**Os07g0420700 (Os07g0420700 protein), Oryza sativa**

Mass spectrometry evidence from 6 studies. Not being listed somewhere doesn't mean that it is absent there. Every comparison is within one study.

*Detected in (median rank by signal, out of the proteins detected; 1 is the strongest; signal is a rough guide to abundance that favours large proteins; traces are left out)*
• shoot; #610 of 4300 (1 study)
• shoot (Oryza sativa with Rhizoctonia solani); #700 of 4300 (1 study)
• leaf; #1100 of 7700 (4 studies, 510 to 1500)
• seed; #1000 of 6000 (1 study)
• seedling; #1500 of 4200 (1 study)

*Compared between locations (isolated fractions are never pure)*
• Oryza sativa | seed vs leaf | 1.8x lower (n=3)